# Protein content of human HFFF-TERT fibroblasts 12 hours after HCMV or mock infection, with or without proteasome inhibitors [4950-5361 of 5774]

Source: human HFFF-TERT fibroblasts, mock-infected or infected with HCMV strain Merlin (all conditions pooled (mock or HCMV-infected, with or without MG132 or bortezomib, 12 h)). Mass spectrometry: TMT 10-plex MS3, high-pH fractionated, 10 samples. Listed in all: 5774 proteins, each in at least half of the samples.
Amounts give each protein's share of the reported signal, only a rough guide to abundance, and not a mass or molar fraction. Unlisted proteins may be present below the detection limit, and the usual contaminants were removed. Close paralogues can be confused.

4950. UL33 – G-protein coupled receptor homolog UL33 from Human cytomegalovirus [22 ppm]
4951. PSIP1 – PC4 and SFRS1-interacting protein [22 ppm]
4952. PDZD8 – PDZ domain-containing protein 8 [22 ppm]
4953. BAX – Apoptosis regulator BAX [22 ppm]
4954. STX8 – Syntaxin-8 [22 ppm]
4955. NUDT16 – U8 snoRNA-decapping enzyme [22 ppm]
4956. RC3H2 – Roquin-2 [22 ppm]
4957. OTULINL – Inactive ubiquitin thioesterase OTULINL [22 ppm]
4958. KANSL2 – KAT8 regulatory NSL complex subunit 2 [22 ppm]
4959. BUD13 – BUD13 homolog [22 ppm]
4960. GNAI1 – Guanine nucleotide-binding protein G(i) subunit alpha-1 [22 ppm]
4961. ACTR3B – Actin-related protein 3B [22 ppm]
4962. NCOA2 – Nuclear receptor coactivator 2 [22 ppm]
4963. TBCK – TBC domain-containing protein kinase-like protein [22 ppm]
4964. YTHDF1 – YTH domain-containing family protein 1 [22 ppm]
4965. CCDC71L – Coiled-coil domain-containing protein 71L [22 ppm]
4966. VEZT – Vezatin [21 ppm]
4967. CEP131 – Centrosomal protein of 131 kDa [21 ppm]
4968. NOP10 – H/ACA ribonucleoprotein complex subunit 3 [21 ppm]
4969. LAMTOR3 – Ragulator complex protein LAMTOR3 [21 ppm]
4970. MRPS34 – Small ribosomal subunit protein mS34 [21 ppm]
4971. ABHD16A – Phosphatidylserine lipase ABHD16A [21 ppm]
4972. APCDD1 – Protein APCDD1 [21 ppm]
4973. SCLY – Selenocysteine lyase [21 ppm]
4974. MAP7D1 – MAP7 domain-containing protein 1 [21 ppm]
4975. RPS6KA6 – Ribosomal protein S6 kinase alpha-6 [21 ppm]
4976. SMAD3 – Mothers against decapentaplegic homolog 3 [21 ppm]
4977. BMPR2 – Bone morphogenetic protein receptor type-2 [21 ppm]
4978. NBEAL1 – Neurobeachin-like protein 1 [21 ppm]
4979. CHCHD1 – Small ribosomal subunit protein mS37 [21 ppm]
4980. FOXK2 – Forkhead box protein K2 [21 ppm]
4981. CRBN – Protein cereblon [21 ppm]
4982. PIP4K2A – Phosphatidylinositol 5-phosphate 4-kinase type-2 alpha [21 ppm]
4983. ARMC10 – Armadillo repeat-containing protein 10 [21 ppm]
4984. SERF2 – Small EDRK-rich factor 2 [21 ppm]
4985. POTEI – POTE ankyrin domain family member I [21 ppm]
4986. STRADA – STE20-related kinase adapter protein alpha [21 ppm]
4987. SOS1 – Son of sevenless homolog 1 [21 ppm]
4988. NR2C2AP – Nuclear receptor 2C2-associated protein [21 ppm]
4989. RBM34 – RNA-binding protein 34 [21 ppm]
4990. ATP5F1D – ATP synthase F(1) complex subunit delta, mitochondrial [21 ppm]
4991. SNX13 – Sorting nexin-13 [21 ppm]
4992. TAOK1 – Serine/threonine-protein kinase TAO1 [21 ppm]
4993. NCBP2 – Nuclear cap-binding protein subunit 2 [21 ppm]
4994. ARHGAP12 – Rho GTPase-activating protein 12 [21 ppm]
4995. SMARCD3 – SWI/SNF-related matrix-associated actin-dependent regulator of chromatin subfamily D member 3 [21 ppm]
4996. UBE2S – Ubiquitin-conjugating enzyme E2 S [21 ppm]
4997. GALNT10 – Polypeptide N-acetylgalactosaminyltransferase 10 [21 ppm]
4998. MRPL40 – Large ribosomal subunit protein mL40 [21 ppm]
4999. UL22A – Glycoprotein UL22A from Human cytomegalovirus [21 ppm]
5000. SLC20A1 – Sodium-dependent phosphate transporter 1 [21 ppm]
5001. FRG1 – Protein FRG1 [21 ppm]
5002. ST7 – Suppressor of tumorigenicity 7 protein [21 ppm]
5003. PIN1 – Peptidyl-prolyl cis-trans isomerase NIMA-interacting 1 [21 ppm]
5004. F3 – Tissue factor [21 ppm]
5005. MAP3K6 – Mitogen-activated protein kinase kinase kinase 6 [21 ppm]
5006. NFE2L1 – Endoplasmic reticulum membrane sensor NFE2L1 [21 ppm]
5007. NDUFB4 – NADH dehydrogenase [ubiquinone] 1 beta subcomplex subunit 4 [21 ppm]
5008. SHKBP1 – SH3KBP1-binding protein 1 [21 ppm]
5009. DOCK9 – Dedicator of cytokinesis protein 9 [21 ppm]
5010. USP32 – Ubiquitin carboxyl-terminal hydrolase 32 [21 ppm]
5011. SEMA3D – Semaphorin-3D [21 ppm]
5012. ITM2C – Integral membrane protein 2C [21 ppm]
5013. VRK2 – Serine/threonine-protein kinase VRK2 [21 ppm]
5014. FAM107B – Protein FAM107B [20 ppm]
5015. CSNK1G3 – Casein kinase I isoform gamma-3 [20 ppm]
5016. INO80 – Chromatin-remodeling ATPase INO80 [20 ppm]
5017. RAB27A – Ras-related protein Rab-27A [20 ppm]
5018. NOS1AP – Carboxyl-terminal PDZ ligand of neuronal nitric oxide synthase protein [20 ppm]
5019. SHPK – Sedoheptulokinase [20 ppm]
5020. DHDDS – Dehydrodolichyl diphosphate synthase complex subunit DHDDS [20 ppm]
5021. ARHGAP23 – Rho GTPase-activating protein 23 [20 ppm]
5022. NUCKS1 – Nuclear ubiquitous casein and cyclin-dependent kinase substrate 1 [20 ppm]
5023. AAR2 – Protein AAR2 homolog [20 ppm]
5024. KMT2E – Inactive histone-lysine N-methyltransferase 2E [20 ppm]
5025. SCAMP3 – Secretory carrier-associated membrane protein 3 [20 ppm]
5026. WIPI2 – WD repeat domain phosphoinositide-interacting protein 2 [20 ppm]
5027. FMNL2 – Formin-like protein 2 [20 ppm]
5028. SEC22A – Vesicle-trafficking protein SEC22a [20 ppm]
5029. MICALL2 – MICAL-like protein 2 [20 ppm]
5030. LYSMD3 – LysM and putative peptidoglycan-binding domain-containing protein 3 [20 ppm]
5031. VPS37C – Vacuolar protein sorting-associated protein 37C [20 ppm]
5032. NSMCE1 – Non-structural maintenance of chromosomes element 1 homolog [20 ppm]
5033. SEC14L1 – SEC14-like protein 1 [20 ppm]
5034. NECAP1 – Adaptin ear-binding coat-associated protein 1 [20 ppm]
5035. TMTC1 – Protein O-mannosyl-transferase TMTC1 [20 ppm]
5036. TOMM7 – Mitochondrial import receptor subunit TOM7 homolog [20 ppm]
5037. WDR4 – tRNA (guanine-N(7)-)-methyltransferase non-catalytic subunit WDR4 [20 ppm]
5038. NDUFS4 – NADH dehydrogenase [ubiquinone] iron-sulfur protein 4, mitochondrial [20 ppm]
5039. PQBP1 – Polyglutamine-binding protein 1 [20 ppm]
5040. DISC1 – Disrupted in schizophrenia 1 protein [20 ppm]
5041. NDEL1 – Nuclear distribution protein nudE-like 1 [20 ppm]
5042. MICALL1 – MICAL-like protein 1 [20 ppm]
5043. BTBD1 – BTB/POZ domain-containing protein 1 [20 ppm]
5044. LGMN – Legumain [20 ppm]
5045. MAPK12 – Mitogen-activated protein kinase 12 [20 ppm]
5046. ZNF644 – Zinc finger protein 644 [20 ppm]
5047. TBC1D20 – TBC1 domain family member 20 [20 ppm]
5048. DDX49 – Probable ATP-dependent RNA helicase DDX49 [20 ppm]
5049. AKT2 – RAC-beta serine/threonine-protein kinase [20 ppm]
5050. DGKZ – Diacylglycerol kinase zeta [20 ppm]
5051. R3HCC1L – Coiled-coil domain-containing protein R3HCC1L [20 ppm]
5052. THADA – tRNA (32-2'-O)-methyltransferase regulator THADA [20 ppm]
5053. NAV2 – Neuron navigator 2 [20 ppm]
5054. SMURF1 – E3 ubiquitin-protein ligase SMURF1 [20 ppm]
5055. MRGPRF – Mas-related G-protein coupled receptor member F [20 ppm]
5056. CPD – Carboxypeptidase D [20 ppm]
5057. CDC26 – Anaphase-promoting complex subunit CDC26 [20 ppm]
5058. TOB1 – Protein Tob1 [20 ppm]
5059. MAN1A2 – Mannosyl-oligosaccharide 1,2-alpha-mannosidase IB [20 ppm]
5060. ZBTB17 – Zinc finger and BTB domain-containing protein 17 [20 ppm]
5061. ENDOG – Endonuclease G, mitochondrial [20 ppm]
5062. BBS1 – BBSome complex member BBS1 [20 ppm]
5063. METTL2A – tRNA N(3)-cytidine methyltransferase METTL2A [20 ppm]
5064. MYL12A – Myosin regulatory light chain 12A [20 ppm]
5065. TOGARAM1 – TOG array regulator of axonemal microtubules protein 1 [20 ppm]
5066. HECW2 – E3 ubiquitin-protein ligase HECW2 [20 ppm]
5067. TPX2 – Targeting protein for Xklp2 [20 ppm]
5068. FEM1A – Protein fem-1 homolog A [20 ppm]
5069. AARS2 – Alanine--tRNA ligase, mitochondrial [20 ppm]
5070. HDAC7 – Histone deacetylase 7 [20 ppm]
5071. ROBO2 – Roundabout homolog 2 [20 ppm]
5072. TAF4 – Transcription initiation factor TFIID subunit 4 [20 ppm]
5073. NEC1 – Nuclear egress protein 1 from Human cytomegalovirus [19 ppm]
5074. PSME3IP1 – PSME3-interacting protein [19 ppm]
5075. KIAA0319L – Dyslexia-associated protein KIAA0319-like protein [19 ppm]
5076. RAB4A – Ras-related protein Rab-4A [19 ppm]
5077. WAC – WW domain-containing adapter protein with coiled-coil [19 ppm]
5078. CYHR1 – Cysteine and histidine-rich protein 1 [19 ppm]
5079. POLR3E – DNA-directed RNA polymerase III subunit RPC5 [19 ppm]
5080. MNT – Max-binding protein MNT [19 ppm]
5081. GEMIN2 – Gem-associated protein 2 [19 ppm]
5082. SRFBP1 – Serum response factor-binding protein 1 [19 ppm]
5083. ATP6V1G1 – V-type proton ATPase subunit G 1 [19 ppm]
5084. NECTIN3 – Nectin-3 [19 ppm]
5085. ZNF280D – Zinc finger protein 280D [19 ppm]
5086. SOD3 – Extracellular superoxide dismutase [Cu-Zn] [19 ppm]
5087. ERCC1 – DNA excision repair protein ERCC-1 [19 ppm]
5088. URI1 – Unconventional prefoldin RPB5 interactor 1 [19 ppm]
5089. COQ9 – Ubiquinone biosynthesis protein COQ9, mitochondrial [19 ppm]
5090. GLCE – D-glucuronyl C5-epimerase [19 ppm]
5091. DCBLD2 – Discoidin, CUB and LCCL domain-containing protein 2 [19 ppm]
5092. SDCCAG8 – Serologically defined colon cancer antigen 8 [19 ppm]
5093. ACAP3 – Arf-GAP with coiled-coil, ANK repeat and PH domain-containing protein 3 [19 ppm]
5094. CD99L2 – CD99 antigen-like protein 2 [19 ppm]
5095. UBE2V2 – Ubiquitin-conjugating enzyme E2 variant 2 [19 ppm]
5096. SLC25A22 – Mitochondrial glutamate carrier 1 [19 ppm]
5097. WWC2 – Protein WWC2 [19 ppm]
5098. POLE4 – DNA polymerase epsilon subunit 4 [19 ppm]
5099. GGA2 – ADP-ribosylation factor-binding protein GGA2 [19 ppm]
5100. STK11 – Serine/threonine-protein kinase STK11 [19 ppm]
5101. TRMT61A – tRNA (adenine(58)-N(1))-methyltransferase catalytic subunit TRMT61A [19 ppm]
5102. CNKSR3 – Connector enhancer of kinase suppressor of ras 3 [19 ppm]
5103. TEC – Tyrosine-protein kinase Tec [19 ppm]
5104. PPIP5K1 – Inositol hexakisphosphate and diphosphoinositol-pentakisphosphate kinase 1 [19 ppm]
5105. TERT – Telomerase reverse transcriptase [19 ppm]
5106. DOCK6 – Dedicator of cytokinesis protein 6 [19 ppm]
5107. TRMT112 – Multifunctional methyltransferase subunit TRM112-like protein [19 ppm]
5108. ALDH3B1 – Aldehyde dehydrogenase family 3 member B1 [19 ppm]
5109. GUF1 – Translation factor GUF1, mitochondrial [19 ppm]
5110. TMLHE – Trimethyllysine dioxygenase, mitochondrial [19 ppm]
5111. QSOX1 – Sulfhydryl oxidase 1 [19 ppm]
5112. ZBTB40 – Zinc finger and BTB domain-containing protein 40 [19 ppm]
5113. B4GALT1 – Beta-1,4-galactosyltransferase 1 [19 ppm]
5114. TIMM8A – Mitochondrial import inner membrane translocase subunit Tim8 A [19 ppm]
5115. PDLIM2 – PDZ and LIM domain protein 2 [19 ppm]
5116. TCTN1 – Tectonic-1 [19 ppm]
5117. ABL2 – Tyrosine-protein kinase ABL2 [19 ppm]
5118. CCDC32 – Coiled-coil domain-containing protein 32 [19 ppm]
5119. BCS1L – Mitochondrial chaperone BCS1 [19 ppm]
5120. ZNF516 – Zinc finger protein 516 [19 ppm]
5121. ATP6V0A2 – V-type proton ATPase 116 kDa subunit a 2 [19 ppm]
5122. MRPS16 – Small ribosomal subunit protein bS16m [19 ppm]
5123. CPEB4 – Cytoplasmic polyadenylation element-binding protein 4 [19 ppm]
5124. PTX3 – Pentraxin-related protein PTX3 [19 ppm]
5125. STX10 – Syntaxin-10 [19 ppm]
5126. ESS2 – Splicing factor ESS-2 homolog [19 ppm]
5127. VPS54 – Vacuolar protein sorting-associated protein 54 [19 ppm]
5128. NELFB – Negative elongation factor B [19 ppm]
5129. GOLGA7 – Golgin subfamily A member 7 [19 ppm]
5130. ARHGEF28 – Rho guanine nucleotide exchange factor 28 [19 ppm]
5131. TBL1X – F-box-like/WD repeat-containing protein TBL1X [19 ppm]
5132. PAXX – Protein PAXX [19 ppm]
5133. TMEM200A – Transmembrane protein 200A [19 ppm]
5134. GGT7 – Glutathione hydrolase 7 [19 ppm]
5135. DOP1A – Protein DOP1A [19 ppm]
5136. SKA2 – Spindle and kinetochore-associated protein 2 [19 ppm]
5137. REL – Proto-oncogene c-Rel [19 ppm]
5138. UBE2Q1 – Ubiquitin-conjugating enzyme E2 Q1 [19 ppm]
5139. ITGB1BP1 – Integrin beta-1-binding protein 1 [19 ppm]
5140. RALA – Ras-related protein Ral-A [18 ppm]
5141. DPY19L4 – Probable C-mannosyltransferase DPY19L4 [18 ppm]
5142. PPP1R14B – Protein phosphatase 1 regulatory subunit 14B [18 ppm]
5143. ELF1 – ETS-related transcription factor Elf-1 [18 ppm]
5144. TRIM14 – Tripartite motif-containing protein 14 [18 ppm]
5145. CENPK – Centromere protein K [18 ppm]
5146. MRPL55 – Large ribosomal subunit protein mL55 [18 ppm]
5147. ARHGEF6 – Rho guanine nucleotide exchange factor 6 [18 ppm]
5148. BTG1 – Protein BTG1 [18 ppm]
5149. YEATS2 – YEATS domain-containing protein 2 [18 ppm]
5150. LPCAT1 – Lysophosphatidylcholine acyltransferase 1 [18 ppm]
5151. KIAA1191 – Putative monooxygenase p33MONOX [18 ppm]
5152. RNF34 – E3 ubiquitin-protein ligase RNF34 [18 ppm]
5153. RLIG1 – RNA ligase 1 [18 ppm]
5154. UL114 – Uracil-DNA glycosylase from Human cytomegalovirus [18 ppm]
5155. SEMA4B – Semaphorin-4B [18 ppm]
5156. SCYL3 – Protein-associating with the carboxyl-terminal domain of ezrin [18 ppm]
5157. KLC4 – Kinesin light chain 4 [18 ppm]
5158. VPS13B – Intermembrane lipid transfer protein VPS13B [18 ppm]
5159. GTF3C6 – General transcription factor 3C polypeptide 6 [18 ppm]
5160. ZNF131 – Zinc finger protein 131 [18 ppm]
5161. CDK12 – Cyclin-dependent kinase 12 [18 ppm]
5162. HAUS1 – HAUS augmin-like complex subunit 1 [18 ppm]
5163. GADD45A – Growth arrest and DNA damage-inducible protein GADD45 alpha [18 ppm]
5164. MAK16 – Protein MAK16 homolog [18 ppm]
5165. TUBGCP6 – Gamma-tubulin complex component 6 [18 ppm]
5166. TANC1 – Protein TANC1 [18 ppm]
5167. CLEC11A – C-type lectin domain family 11 member A [18 ppm]
5168. PAMR1 – Inactive serine protease PAMR1 [18 ppm]
5169. EXT2 – Exostosin-2 [18 ppm]
5170. PFDN4 – Prefoldin subunit 4 [18 ppm]
5171. PIAS4 – E3 SUMO-protein ligase PIAS4 [18 ppm]
5172. ZNF277 – Zinc finger protein 277 [18 ppm]
5173. RABL3 – Rab-like protein 3 [18 ppm]
5174. CORO1A – Coronin-1A [18 ppm]
5175. RHOT1 – Mitochondrial Rho GTPase 1 [18 ppm]
5176. RASA4B – Ras GTPase-activating protein 4B [18 ppm]
5177. RPS6KA1 – Ribosomal protein S6 kinase alpha-1 [18 ppm]
5178. CCDC59 – Thyroid transcription factor 1-associated protein 26 [18 ppm]
5179. N4BP1 – NEDD4-binding protein 1 [18 ppm]
5180. ADISSP – Adipose-secreted signaling protein [18 ppm]
5181. KHDC4 – KH homology domain-containing protein 4 [18 ppm]
5182. CCDC134 – Coiled-coil domain-containing protein 134 [18 ppm]
5183. CAMKK1 – Calcium/calmodulin-dependent protein kinase kinase 1 [18 ppm]
5184. KCMF1 – E3 ubiquitin-protein ligase KCMF1 [18 ppm]
5185. UL96 – Protein UL96 from Human cytomegalovirus [18 ppm]
5186. CENPT – Centromere protein T [18 ppm]
5187. LRRC8E – Volume-regulated anion channel subunit LRRC8E [18 ppm]
5188. SEC62 – Translocation protein SEC62 [18 ppm]
5189. PANK2 – Pantothenate kinase 2, mitochondrial [17 ppm]
5190. CNOT8 – CCR4-NOT transcription complex subunit 8 [17 ppm]
5191. OSGEP – tRNA N6-adenosine threonylcarbamoyltransferase [17 ppm]
5192. RPIA – Ribose-5-phosphate isomerase [17 ppm]
5193. STK32B – Serine/threonine-protein kinase 32B [17 ppm]
5194. KLHL22 – Kelch-like protein 22 [17 ppm]
5195. GID4 – Glucose-induced degradation protein 4 homolog [17 ppm]
5196. TANGO2 – Transport and Golgi organization protein 2 homolog [17 ppm]
5197. ALKBH3 – Alpha-ketoglutarate-dependent dioxygenase alkB homolog 3 [17 ppm]
5198. ITGAE – Integrin alpha-E [17 ppm]
5199. GUSB – Beta-glucuronidase [17 ppm]
5200. LIN54 – Protein lin-54 homolog [17 ppm]
5201. EIF1AD – Probable RNA-binding protein EIF1AD [17 ppm]
5202. VEPH1 – Ventricular zone-expressed PH domain-containing protein homolog 1 [17 ppm]
5203. TRIM13 – E3 ubiquitin-protein ligase TRIM13 [17 ppm]
5204. AP3M2 – AP-3 complex subunit mu-2 [17 ppm]
5205. MTMR9 – Myotubularin-related protein 9 [17 ppm]
5206. IRAK1 – Interleukin-1 receptor-associated kinase 1 [17 ppm]
5207. ADCY9 – Adenylate cyclase type 9 [17 ppm]
5208. PALS1 – Protein PALS1 [17 ppm]
5209. TSPAN9 – Tetraspanin-9 [17 ppm]
5210. DCAF11 – DDB1- and CUL4-associated factor 11 [17 ppm]
5211. KATNIP – Katanin-interacting protein [17 ppm]
5212. FUT8 – Alpha-(1,6)-fucosyltransferase [17 ppm]
5213. KAT6B – Histone acetyltransferase KAT6B [17 ppm]
5214. CIAO2A – Cytosolic iron-sulfur assembly component 2A [17 ppm]
5215. GAN – Gigaxonin [17 ppm]
5216. IFNGR1 – Interferon gamma receptor 1 [17 ppm]
5217. ENPP2 – Autotaxin [17 ppm]
5218. CFAP20 – Cilia- and flagella-associated protein 20 [17 ppm]
5219. ARMCX2 – Armadillo repeat-containing X-linked protein 2 [17 ppm]
5220. SGSH – N-sulphoglucosamine sulphohydrolase [17 ppm]
5221. GTPBP6 – Putative GTP-binding protein 6 [17 ppm]
5222. MED19 – Mediator of RNA polymerase II transcription subunit 19 [17 ppm]
5223. RNF14 – E3 ubiquitin-protein ligase RNF14 [17 ppm]
5224. CFAP36 – Cilia- and flagella-associated protein 36 [17 ppm]
5225. DGCR8 – Microprocessor complex subunit DGCR8 [17 ppm]
5226. TFDP1 – Transcription factor Dp-1 [17 ppm]
5227. TMED3 – Transmembrane emp24 domain-containing protein 3 [17 ppm]
5228. NDUFA12 – NADH dehydrogenase [ubiquinone] 1 alpha subcomplex subunit 12 [17 ppm]
5229. SECISBP2L – Selenocysteine insertion sequence-binding protein 2-like [17 ppm]
5230. NDUFA8 – NADH dehydrogenase [ubiquinone] 1 alpha subcomplex subunit 8 [17 ppm]
5231. C15orf40 – UPF0235 protein C15orf40 [17 ppm]
5232. GADD45B – Growth arrest and DNA damage-inducible protein GADD45 beta [17 ppm]
5233. SAMD4B – Protein Smaug homolog 2 [17 ppm]
5234. ZMYM3 – Zinc finger MYM-type protein 3 [17 ppm]
5235. ANAPC5 – Anaphase-promoting complex subunit 5 [17 ppm]
5236. DPH2 – 2-(3-amino-3-carboxypropyl)histidine synthase subunit 2 [17 ppm]
5237. ATG13 – Autophagy-related protein 13 [17 ppm]
5238. MLLT11 – Protein AF1q [16 ppm]
5239. TNFRSF10D – Tumor necrosis factor receptor superfamily member 10D [16 ppm]
5240. UBL5 – Ubiquitin-like protein 5 [16 ppm]
5241. URB1 – Nucleolar pre-ribosomal-associated protein 1 [16 ppm]
5242. RUSC2 – AP-4 complex accessory subunit RUSC2 [16 ppm]
5243. PRKCI – Protein kinase C iota type [16 ppm]
5244. DTWD1 – tRNA-uridine aminocarboxypropyltransferase 1 [16 ppm]
5245. NLE1 – Notchless protein homolog 1 [16 ppm]
5246. FAR2 – Fatty acyl-CoA reductase 2 [16 ppm]
5247. MOCS2 – Molybdopterin synthase catalytic subunit [16 ppm]
5248. GINS3 – DNA replication complex GINS protein PSF3 [16 ppm]
5249. CAAP1 – Caspase activity and apoptosis inhibitor 1 [16 ppm]
5250. TTI1 – TELO2-interacting protein 1 homolog [16 ppm]
5251. CAB39L – Calcium-binding protein 39-like [16 ppm]
5252. CEP63 – Centrosomal protein of 63 kDa [16 ppm]
5253. EDF1 – Endothelial differentiation-related factor 1 [16 ppm]
5254. SERINC3 – Serine incorporator 3 [16 ppm]
5255. SLC27A3 – Long-chain fatty acid transport protein 3 [16 ppm]
5256. SCO2 – Protein SCO2 homolog, mitochondrial [16 ppm]
5257. UIMC1 – BRCA1-A complex subunit RAP80 [16 ppm]
5258. GMPR – GMP reductase 1 [16 ppm]
5259. GSK3A – Glycogen synthase kinase-3 alpha [16 ppm]
5260. SPIRE1 – Protein spire homolog 1 [16 ppm]
5261. ASB3 – Ankyrin repeat and SOCS box protein 3 [16 ppm]
5262. JAGN1 – Protein jagunal homolog 1 [16 ppm]
5263. ANKRD27 – Ankyrin repeat domain-containing protein 27 [16 ppm]
5264. MEN1 – Menin [16 ppm]
5265. IQSEC2 – IQ motif and SEC7 domain-containing protein 2 [16 ppm]
5266. ARSA – Arylsulfatase A [16 ppm]
5267. STBD1 – Starch-binding domain-containing protein 1 [16 ppm]
5268. RABGAP1L – Rab GTPase-activating protein 1-like [16 ppm]
5269. ALOX15 – Polyunsaturated fatty acid lipoxygenase ALOX15 [16 ppm]
5270. HPF1 – Histone PARylation factor 1 [16 ppm]
5271. ACOT8 – Acyl-coenzyme A thioesterase 8 [16 ppm]
5272. ERCC2 – General transcription and DNA repair factor IIH helicase subunit XPD [16 ppm]
5273. SELENOF – Selenoprotein F [16 ppm]
5274. FAS – Tumor necrosis factor receptor superfamily member 6 [16 ppm]
5275. AK4 – Adenylate kinase 4, mitochondrial [16 ppm]
5276. VTI1B – Vesicle transport through interaction with t-SNAREs homolog 1B [16 ppm]
5277. UL82 – Protein pp71 from Human cytomegalovirus [16 ppm]
5278. WDR20 – WD repeat-containing protein 20 [16 ppm]
5279. TMUB2 – Transmembrane and ubiquitin-like domain-containing protein 2 [16 ppm]
5280. CEP55 – Centrosomal protein of 55 kDa [16 ppm]
5281. ZNHIT1 – Zinc finger HIT domain-containing protein 1 [16 ppm]
5282. PAIP2 – Polyadenylate-binding protein-interacting protein 2 [16 ppm]
5283. ISYNA1 – Inositol-3-phosphate synthase 1 [16 ppm]
5284. SEMA3A – Semaphorin-3A [16 ppm]
5285. INTS10 – Integrator complex subunit 10 [16 ppm]
5286. ORC2 – Origin recognition complex subunit 2 [16 ppm]
5287. CLGN – Calmegin [16 ppm]
5288. ZFPM2 – Zinc finger protein ZFPM2 [16 ppm]
5289. DENND1B – DENN domain-containing protein 1B [16 ppm]
5290. TBX5 – T-box transcription factor TBX5 [16 ppm]
5291. SARS2 – Serine--tRNA ligase, mitochondrial [15 ppm]
5292. SYNJ2BP – Synaptojanin-2-binding protein [15 ppm]
5293. MRPS18C – Small ribosomal subunit protein bS18m [15 ppm]
5294. CXXC1 – CXXC-type zinc finger protein 1 [15 ppm]
5295. RHOBTB3 – Rho-related BTB domain-containing protein 3 [15 ppm]
5296. PPP1R13L – RelA-associated inhibitor [15 ppm]
5297. RASSF8 – Ras association domain-containing protein 8 [15 ppm]
5298. OGFOD1 – Prolyl 3-hydroxylase OGFOD1 [15 ppm]
5299. UBN2 – Ubinuclein-2 [15 ppm]
5300. TRDMT1 – tRNA (cytosine(38)-C(5))-methyltransferase [15 ppm]
5301. DHFR – Dihydrofolate reductase [15 ppm]
5302. PPL – Periplakin [15 ppm]
5303. LPCAT4 – Lysophospholipid acyltransferase LPCAT4 [15 ppm]
5304. MTHFS – 5-formyltetrahydrofolate cyclo-ligase [15 ppm]
5305. RABL2B – Rab-like protein 2B [15 ppm]
5306. ABL1 – Tyrosine-protein kinase ABL1 [15 ppm]
5307. DOK1 – Docking protein 1 [15 ppm]
5308. BORCS8 – BLOC-1-related complex subunit 8 [15 ppm]
5309. PLD3 – 5'-3' exonuclease PLD3 [15 ppm]
5310. C19orf25 – UPF0449 protein C19orf25 [15 ppm]
5311. FAM13A – Protein FAM13A [15 ppm]
5312. TENM3 – Teneurin-3 [15 ppm]
5313. RNASET2 – Ribonuclease T2 [15 ppm]
5314. PRAF2 – PRA1 family protein 2 [15 ppm]
5315. UNC119 – Protein unc-119 homolog A [15 ppm]
5316. C1orf52 – UPF0690 protein C1orf52 [15 ppm]
5317. CDKAL1 – Threonylcarbamoyladenosine tRNA methylthiotransferase [15 ppm]
5318. UPRT – Uracil phosphoribosyltransferase homolog [15 ppm]
5319. MTM1 – Myotubularin [15 ppm]
5320. CRIP2 – Cysteine-rich protein 2 [15 ppm]
5321. UBTD2 – Ubiquitin domain-containing protein 2 [15 ppm]
5322. NAA40 – N-alpha-acetyltransferase 40 [15 ppm]
5323. QSER1 – Glutamine and serine-rich protein 1 [15 ppm]
5324. IP6K2 – Inositol hexakisphosphate kinase 2 [15 ppm]
5325. TRAPPC3 – Trafficking protein particle complex subunit 3 [15 ppm]
5326. LRRC20 – Leucine-rich repeat-containing protein 20 [15 ppm]
5327. SMCR8 – Guanine nucleotide exchange protein SMCR8 [15 ppm]
5328. NAB1 – NGFI-A-binding protein 1 [15 ppm]
5329. UXT – Protein UXT [15 ppm]
5330. UTY – Histone demethylase UTY [15 ppm]
5331. ALKBH1 – Nucleic acid dioxygenase ALKBH1 [15 ppm]
5332. ZNF791 – Zinc finger protein 791 [15 ppm]
5333. IQCB1 – IQ calmodulin-binding motif-containing protein 1 [15 ppm]
5334. TDRD3 – Tudor domain-containing protein 3 [15 ppm]
5335. MUL1 – Mitochondrial ubiquitin ligase activator of NFKB 1 [15 ppm]
5336. UL145 – Protein UL145 from Human cytomegalovirus [15 ppm]
5337. POLR1G – DNA-directed RNA polymerase I subunit RPA34 [15 ppm]
5338. ZNF451 – E3 SUMO-protein ligase ZNF451 [15 ppm]
5339. TMEM209 – Transmembrane protein 209 [15 ppm]
5340. RPUSD2 – Pseudouridylate synthase RPUSD2 [15 ppm]
5341. PLXNA3 – Plexin-A3 [15 ppm]
5342. ETV3 – ETS translocation variant 3 [15 ppm]
5343. IFT172 – Intraflagellar transport protein 172 homolog [15 ppm]
5344. L2HGDH – L-2-hydroxyglutarate dehydrogenase, mitochondrial [15 ppm]
5345. ACYP2 – Acylphosphatase-2 [15 ppm]
5346. MACROD1 – ADP-ribose glycohydrolase MACROD1 [15 ppm]
5347. TRIM22 – E3 ubiquitin-protein ligase TRIM22 [15 ppm]
5348. FZR1 – Fizzy-related protein homolog [15 ppm]
5349. gH – Envelope glycoprotein H from Human cytomegalovirus [15 ppm]
5350. LDB1 – LIM domain-binding protein 1 [15 ppm]
5351. KRAS – GTPase KRas [15 ppm]
5352. GPCPD1 – Glycerophosphocholine phosphodiesterase GPCPD1 [15 ppm]
5353. TMCO4 – Transmembrane and coiled-coil domain-containing protein 4 [14 ppm]
5354. WDFY3 – WD repeat and FYVE domain-containing protein 3 [14 ppm]
5355. US11 – Membrane glycoprotein US11 from Human cytomegalovirus [14 ppm]
5356. ETS2 – Protein C-ets-2 [14 ppm]
5357. AKAP8 – A-kinase anchor protein 8 [14 ppm]
5358. BLOC1S2 – Biogenesis of lysosome-related organelles complex 1 subunit 2 [14 ppm]
5359. CCNT1 – Cyclin-T1 [14 ppm]
5360. DTNA – Dystrobrevin alpha [14 ppm]
5361. LPXN – Leupaxin [14 ppm]